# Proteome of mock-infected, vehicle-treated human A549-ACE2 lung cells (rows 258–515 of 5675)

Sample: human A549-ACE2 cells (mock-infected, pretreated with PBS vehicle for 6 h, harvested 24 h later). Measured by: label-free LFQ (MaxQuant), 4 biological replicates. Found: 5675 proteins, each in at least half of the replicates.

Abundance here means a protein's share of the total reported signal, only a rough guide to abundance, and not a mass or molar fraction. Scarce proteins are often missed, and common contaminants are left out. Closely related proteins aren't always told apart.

Serine/threonine-protein phosphatase 2A 65 kDa regulatory subunit A alpha isoform (PPP2R1A): 0.076%; Large ribosomal subunit protein eL21 (RPL21): 0.076%; Nuclear transport factor 2 (NUTF2): 0.075%; Heterogeneous nuclear ribonucleoproteins C1/C2 (HNRNPC): 0.075%; BolA-like protein 2 (BOLA2): 0.075%; Integrin beta-1 (ITGB1): 0.075%; Acidic leucine-rich nuclear phosphoprotein 32 family member B (ANP32B): 0.074%; Large ribosomal subunit protein uL5 (RPL11): 0.074%; T-complex protein 1 subunit beta (CCT2): 0.074%; DNA repair nuclease/redox regulator APEX1 (APEX1): 0.074%; T-complex protein 1 subunit delta (CCT4): 0.074%; TATA-binding protein-associated factor 2N (TAF15): 0.073%; T-complex protein 1 subunit eta (CCT7): 0.072%; Eukaryotic peptide chain release factor GTP-binding subunit ERF3A (GSPT1): 0.072%; Heterogeneous nuclear ribonucleoprotein A3 (HNRNPA3): 0.072%; Poly(rC)-binding protein 2 (PCBP2): 0.072%; Matrin-3 (MATR3): 0.072%; Prostaglandin reductase 1 (PTGR1): 0.071%; Protein AHNAK2 (AHNAK2): 0.071%; Exportin-2 (CSE1L): 0.071%; Hepatoma-derived growth factor (HDGF): 0.07%.
Fructose-bisphosphate aldolase C (ALDOC): 0.07%; Kynureninase (KYNU): 0.07%; Staphylococcal nuclease domain-containing protein 1 (SND1): 0.07%; Chloride intracellular channel protein 1 (CLIC1): 0.069%; Large ribosomal subunit protein uL29 (RPL35): 0.069%; RNA-binding protein FUS (FUS): 0.068%; Large ribosomal subunit protein uL13 (RPL13A): 0.068%; Small ribosomal subunit protein uS17 (RPS11): 0.068%; Large ribosomal subunit protein uL16 (RPL10): 0.068%; Solute carrier family 25 member 3 (SLC25A3): 0.067%; Isocitrate dehydrogenase [NADP] cytoplasmic (IDH1): 0.067%; Spectrin beta chain, non-erythrocytic 1 (SPTBN1): 0.067%; Elongation factor 1-beta (EEF1B2): 0.067%; Fatty acid-binding protein 5 (FABP5): 0.067%; ADP/ATP translocase 2 (SLC25A5): 0.067%; Small ribosomal subunit protein eS8 (RPS8): 0.066%; Large ribosomal subunit protein eL31 (RPL31): 0.066%; Protein disulfide-isomerase A6 (PDIA6): 0.065%; Carbonyl reductase [NADPH] 1 (CBR1): 0.065%; Elongation factor 1-alpha 2 (EEF1A2): 0.065%; Jupiter microtubule associated homolog 1 (JPT1): 0.065%.
Transcription factor BTF3 (BTF3): 0.064%; ATP synthase F(1) complex subunit delta, mitochondrial (ATP5F1D): 0.064%; Coactosin-like protein (COTL1): 0.064%; Phosphoserine phosphatase (PSPH): 0.064%; Ubiquitin-conjugating enzyme E2 N (UBE2N): 0.064%; Citrate synthase, mitochondrial (CS): 0.064%; Transforming protein RhoA (RHOA): 0.063%; Large ribosomal subunit protein eL24 (RPL24): 0.063%; Talin-1 (TLN1): 0.063%; Large ribosomal subunit protein eL34 (RPL34): 0.063%; Zinc finger protein 512B (ZNF512B): 0.063%, found in 3 of 4; Bifunctional purine biosynthesis protein ATIC (ATIC): 0.063%; Large ribosomal subunit protein eL32 (RPL32): 0.062%; Chromobox protein homolog 3 (CBX3): 0.061%; Ran-specific GTPase-activating protein (RANBP1): 0.061%; Neutral alpha-glucosidase AB (GANAB): 0.061%; Epoxide hydrolase 1 (EPHX1): 0.061%; Spectrin alpha chain, non-erythrocytic 1 (SPTAN1): 0.06%; Large ribosomal subunit protein eL22 (RPL22): 0.06%; Peptidyl-prolyl cis-trans isomerase FKBP4 (FKBP4): 0.06%; Prohibitin 1 (PHB1): 0.06%.
Nicotinamide phosphoribosyltransferase (NAMPT): 0.06%; Carbonic anhydrase 12 (CA12): 0.06%; Activator of 90 kDa heat shock protein ATPase homolog 1 (AHSA1): 0.06%; Microtubule-associated protein 1B (MAP1B): 0.059%; Carbamoyl-phosphate synthase [ammonia], mitochondrial (CPS1): 0.059%; Actin-related protein 2/3 complex subunit 4 (ARPC4): 0.058%; DnaJ homolog subfamily A member 1 (DNAJA1): 0.058%; Nuclear migration protein nudC (NUDC): 0.058%; Cysteine and glycine-rich protein 1 (CSRP1): 0.058%; 14-3-3 protein gamma (YWHAG): 0.058%; RNA-binding protein 3 (RBM3): 0.057%; Eukaryotic translation initiation factor 1 (EIF1/EIF1B): 0.057%; Core histone macro-H2A.1 (MACROH2A1): 0.057%; Cell division control protein 42 homolog (CDC42): 0.057%; Peroxiredoxin-6 (PRDX6): 0.057%; Ras GTPase-activating protein-binding protein 1 (G3BP1): 0.057%; Heterogeneous nuclear ribonucleoprotein D0 (HNRNPD): 0.057%; Prohibitin-2 (PHB2): 0.057%; T-complex protein 1 subunit theta (CCT8): 0.057%; Large ribosomal subunit protein eL28 (RPL28): 0.056%; Pyrroline-5-carboxylate reductase 1, mitochondrial (PYCR1): 0.056%.
Large neutral amino acids transporter small subunit 1 (SLC7A5): 0.056%; Proteasome subunit alpha type-6 (PSMA6): 0.056%; CD63 antigen (CD63): 0.056%; Heme oxygenase 1 (HMOX1): 0.056%; Elongation factor Tu, mitochondrial (TUFM): 0.055%; Calcyclin-binding protein (CACYBP): 0.055%; Peroxiredoxin-4 (PRDX4): 0.055%; Small ribosomal subunit protein eS25 (RPS25): 0.054%; Transcription intermediary factor 1-beta (TRIM28): 0.054%; MICOS complex subunit MIC60 (IMMT): 0.054%; Serine/arginine-rich splicing factor 7 (SRSF7): 0.054%; Inorganic pyrophosphatase (PPA1): 0.054%; Ras-related C3 botulinum toxin substrate 1 (RAC1): 0.054%; Plastin-3 (PLS3): 0.054%; Calpain small subunit 1 (CAPNS1): 0.054%; SCY1-like protein 2 (SCYL2): 0.053%; Non-POU domain-containing octamer-binding protein (NONO): 0.053%; Interleukin enhancer-binding factor 2 (ILF2): 0.053%; Anterior gradient protein 2 homolog (AGR2): 0.053%; Interleukin enhancer-binding factor 3 (ILF3): 0.052%; S-adenosylmethionine synthase isoform type-2 (MAT2A): 0.052%.
Stearoyl-CoA desaturase (SCD): 0.052%; Microsomal glutathione S-transferase 1 (MGST1): 0.052%; Cytochrome b-c1 complex subunit 2, mitochondrial (UQCRC2): 0.052%; Ras-related protein Rab-1B (RAB1B/RAB1C): 0.052%; Small ribosomal subunit protein eS21 (RPS21): 0.051%; Acidic leucine-rich nuclear phosphoprotein 32 family member A (ANP32A): 0.051%; ATP-dependent RNA helicase A (DHX9): 0.051%; Cysteine and histidine-rich domain-containing protein 1 (CHORDC1): 0.051%; Tropomyosin alpha-4 chain (TPM4): 0.051%; Non-selective voltage-gated ion channel VDAC2 (VDAC2): 0.051%; Ras-related protein Rab-4A (RAB4A): 0.051%; Large ribosomal subunit protein eL30 (RPL30): 0.051%; Ubiquitin-conjugating enzyme E2 variant 1 (UBE2V1): 0.05%; Dynein axonemal assembly factor 10 (DNAAF10): 0.05%; Myoferlin (MYOF): 0.05%; T-complex protein 1 subunit epsilon (CCT5): 0.05%; Tubulin beta-3 chain (TUBB3): 0.05%; Bystin (BYSL): 0.05%; Cytochrome c (CYCS): 0.05%; Malate dehydrogenase, cytoplasmic (MDH1): 0.05%; Heterogeneous nuclear ribonucleoprotein F (HNRNPF): 0.05%.
Endothelial differentiation-related factor 1 (EDF1): 0.049%; Guanine nucleotide-binding protein G(I)/G(S)/G(T) subunit beta-1 (GNB1): 0.049%; Immortalization up-regulated protein (IMUP): 0.049%; Ubiquitin-conjugating enzyme E2 L3 (UBE2L3/UBE2L5): 0.049%; Programmed cell death protein 5 (PDCD5): 0.049%; Protein arginine methyltransferase NDUFAF7, mitochondrial (NDUFAF7): 0.048%; Heterogeneous nuclear ribonucleoprotein A/B (HNRNPAB): 0.048%; Proteasome subunit alpha type-7 (PSMA7): 0.048%; Glutathione S-transferase omega-1 (GSTO1): 0.048%; Histone-binding protein RBBP7 (RBBP7): 0.048%; Neurabin-1 (PPP1R9A): 0.048%; Protein disulfide-isomerase A4 (PDIA4): 0.048%; Large ribosomal subunit protein eL43 (RPL37A): 0.048%; Dynein light chain 1, cytoplasmic (DYNLL1): 0.048%; Proteolipid protein 2 (PLP2): 0.048%; Ras GTPase-activating-like protein IQGAP1 (IQGAP1): 0.047%; Src substrate cortactin (CTTN): 0.047%; Ezrin (EZR): 0.047%; Proteasome subunit alpha type-1 (PSMA1): 0.047%; Tropomyosin alpha-1 chain (TPM1): 0.047%; Large ribosomal subunit protein uL6 (RPL9): 0.047%.
Heterogeneous nuclear ribonucleoprotein Q (SYNCRIP): 0.046%; 3-beta-hydroxysteroid-Delta(8),Delta(7)-isomerase (EBP): 0.046%; Small ribosomal subunit protein eS24 (RPS24): 0.046%; Asparagine--tRNA ligase, cytoplasmic (NARS1): 0.046%; Aspartate aminotransferase, mitochondrial (GOT2): 0.046%; Peptidyl-prolyl cis-trans isomerase FKBP3 (FKBP3): 0.045%; Leucine-rich PPR motif-containing protein, mitochondrial (LRPPRC): 0.045%; Roquin-1 (RC3H1): 0.045%, found in 2 of 4; Arginyl-tRNA--protein transferase 1 (ATE1): 0.045%; Eukaryotic translation initiation factor 2 subunit 3 (EIF2S3/EIF2S3B): 0.045%; Ras-related protein Rab-1A (RAB1A): 0.045%; Transmembrane emp24 domain-containing protein 10 (TMED10): 0.045%; Hydroxymethylglutaryl-CoA synthase, cytoplasmic (HMGCS1): 0.044%; Synaptic vesicle membrane protein VAT-1 homolog (VAT1): 0.043%; WD repeat-containing protein 1 (WDR1): 0.043%; Reticulocalbin-1 (RCN1): 0.043%; Fascin (FSCN1): 0.043%; ADP-ribosylation factor 1 (ARF1/ARF3): 0.043%; D-dopachrome decarboxylase (DDT/DDTL): 0.043%; Nascent polypeptide-associated complex subunit alpha, muscle-specific form (NACA): 0.043%; Cullin-associated NEDD8-dissociated protein 1 (CAND1): 0.042%.
Calpain-2 catalytic subunit (CAPN2): 0.042%; Farnesyl pyrophosphate synthase (FDPS): 0.042%; Myristoylated alanine-rich C-kinase substrate (MARCKS): 0.042%; Caveolin-1 (CAV1): 0.042%; Glutamate--cysteine ligase regulatory subunit (GCLM): 0.042%; Dolichyl-diphosphooligosaccharide--protein glycosyltransferase 48 kDa subunit (DDOST): 0.042%; Ras-related protein Rab-6A (RAB6A): 0.042%; E3 ubiquitin-protein ligase TTC3 (TTC3): 0.042%, found in 3 of 4; Aspartate--tRNA ligase, cytoplasmic (DARS1): 0.041%; Eukaryotic translation initiation factor 3 subunit K (EIF3K): 0.041%; Lactoylglutathione lyase (GLO1): 0.041%; Myotrophin (MTPN): 0.041%; Splicing factor 3A subunit 3 (SF3A3): 0.041%; Dolichyl-diphosphooligosaccharide--protein glycosyltransferase subunit 1 (RPN1): 0.041%; Ubiquitin-like modifier-activating enzyme 1 (UBA1): 0.041%; Eukaryotic translation initiation factor 3 subunit D (EIF3D): 0.041%; Alpha-centractin (ACTR1A): 0.041%; Neutral amino acid transporter B(0) (SLC1A5): 0.041%; Small nuclear ribonucleoprotein Sm D1 (SNRPD1): 0.041%; Very-long-chain (3R)-3-hydroxyacyl-CoA dehydratase 3 (HACD3): 0.041%; Dolichyl-diphosphooligosaccharide--protein glycosyltransferase subunit 2 (RPN2): 0.041%.
Serine/threonine-protein phosphatase PP1-alpha catalytic subunit (PPP1CA): 0.04%; KH domain-containing, RNA-binding, signal transduction-associated protein 1 (KHDRBS1): 0.04%; Serum paraoxonase/arylesterase 2 (PON2): 0.04%; ATP-dependent RNA helicase DDX3X (DDX3X): 0.04%; Vesicle-associated membrane protein-associated protein A (VAPA): 0.04%; F-actin-capping protein subunit beta (CAPZB): 0.04%; PC4 and SFRS1-interacting protein (PSIP1): 0.04%; Importin-7 (IPO7): 0.04%; Threonine--tRNA ligase 1, cytoplasmic (TARS1): 0.04%; Heat shock protein 105 kDa (HSPH1): 0.04%; Tryptophan--tRNA ligase, cytoplasmic (WARS1): 0.04%; Non-selective voltage-gated ion channel VDAC1 (VDAC1): 0.04%; Calcium-regulated heat-stable protein 1 (CARHSP1): 0.04%; Transportin-1 (TNPO1): 0.039%; Importin subunit alpha-1 (KPNA2): 0.039%; 26S proteasome non-ATPase regulatory subunit 2 (PSMD2): 0.039%; Adenylyl cyclase-associated protein 1 (CAP1): 0.039%; C-1-tetrahydrofolate synthase, cytoplasmic (MTHFD1): 0.039%; Histone H2B type 2-E (H2BC21/H2BC3/H2BC17/…): 0.039%; E3 ubiquitin-protein ligase HUWE1 (HUWE1): 0.039%; Ras-related protein Rab-5C (RAB5C): 0.039%.
rRNA 2'-O-methyltransferase fibrillarin (FBL): 0.039%; Actin-related protein 2/3 complex subunit 1B (ARPC1B): 0.038%; Large ribosomal subunit protein eL36 (RPL36): 0.038%; Glucosidase 2 subunit beta (PRKCSH): 0.038%; Protein dpy-30 homolog (DPY30): 0.038%; Phosphoserine aminotransferase (PSAT1): 0.038%; Structural maintenance of chromosomes protein 2 (SMC2): 0.038%; U1 small nuclear ribonucleoprotein A (SNRPA): 0.038%; Major vault protein (MVP): 0.038%; Inosine-5'-monophosphate dehydrogenase 2 (IMPDH2): 0.038%; 26S proteasome non-ATPase regulatory subunit 4 (PSMD4): 0.038%; Serine/arginine-rich splicing factor 3 (SRSF3): 0.038%; CD59 glycoprotein (CD59): 0.038%; SUMO-conjugating enzyme UBC9 (UBE2I): 0.038%; Ribosomal protein eL42-like (RPL36AL): 0.038%; Hsc70-interacting protein (ST13/ST13P5): 0.038%; RNA polymerase II subunit A C-terminal domain phosphatase (CTDP1): 0.038%; Programmed cell death 6-interacting protein (PDCD6IP): 0.037%; Cystine/glutamate transporter (SLC7A11): 0.037%; Eukaryotic translation initiation factor 3 subunit B (EIF3B): 0.037%; F-actin-capping protein subunit alpha-1 (CAPZA1): 0.037%.
High mobility group protein B2 (HMGB2): 0.037%; Eukaryotic translation initiation factor 2 subunit 1 (EIF2S1): 0.037%; Eukaryotic translation initiation factor 6 (EIF6): 0.037%; Serine-threonine kinase receptor-associated protein (STRAP): 0.037%; Dystonin (DST): 0.037%; Small nuclear ribonucleoprotein Sm D2 (SNRPD2): 0.037%; Serine/arginine-rich splicing factor 1 (SRSF1): 0.037%; Small ribosomal subunit protein uS14 (RPS29): 0.037%; Transcription initiation factor IIE subunit beta (GTF2E2): 0.037%; Far upstream element-binding protein 2 (KHSRP): 0.037%; Eukaryotic initiation factor 4A-III (EIF4A3): 0.037%; ATP synthase peripheral stalk subunit b, mitochondrial (ATP5PB): 0.037%; Vacuolar protein sorting-associated protein 35 (VPS35): 0.037%; Quinone oxidoreductase (CRYZ): 0.037%; Heterogeneous nuclear ribonucleoprotein R (HNRNPR): 0.037%; RNA-binding motif protein, X chromosome (RBMX): 0.037%; Proteasome subunit beta type-5 (PSMB5): 0.037%; Ubiquitin-like FUBI-ribosomal protein eS30 fusion protein (FAU): 0.037%; Calpastatin (CAST): 0.037%; PDZ and LIM domain protein 1 (PDLIM1): 0.036%; Lupus La protein (SSB): 0.036%.
LIM domain only protein 7 (LMO7): 0.036%; Clathrin light chain A (CLTA): 0.036%; Large ribosomal subunit protein eL33 (RPL35A): 0.036%; Stathmin (STMN1): 0.036%; Histone H1.5 (H1-5): 0.036%; B-cell receptor-associated protein 31 (BCAP31): 0.036%.